# PS 19:0_22:6

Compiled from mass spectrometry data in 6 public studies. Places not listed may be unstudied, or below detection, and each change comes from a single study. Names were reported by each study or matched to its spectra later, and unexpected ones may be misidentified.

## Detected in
- liver (Mus musculus); 3 studies
- skeletal muscle (Danio rerio); 1 study
- brown adipose tissue (Mus musculus); 1 study
- skeletal muscle (Mus musculus); 1 study
- white adipose tissue (Mus musculus); 1 study
- adipose tissue (Mus musculus); 1 study
- liver tumor (Mus musculus); 1 study

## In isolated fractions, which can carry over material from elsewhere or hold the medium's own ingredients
- heart, mitochondria (Mus musculus); 1 study